30S ribosomal protein S9 (rpsI) in Vibrio parahaemolyticus

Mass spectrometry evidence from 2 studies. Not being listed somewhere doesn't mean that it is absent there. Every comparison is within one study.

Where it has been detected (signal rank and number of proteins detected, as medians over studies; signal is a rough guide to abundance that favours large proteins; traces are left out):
• biofilm — rank 72 of 1600 (1 study)
• cultured cells — rank 130 of 2200 (1 study)

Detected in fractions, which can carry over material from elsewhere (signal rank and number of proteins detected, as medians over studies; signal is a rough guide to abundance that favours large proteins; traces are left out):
• cultured cells, culture medium — rank 350 of 1200 (1 study)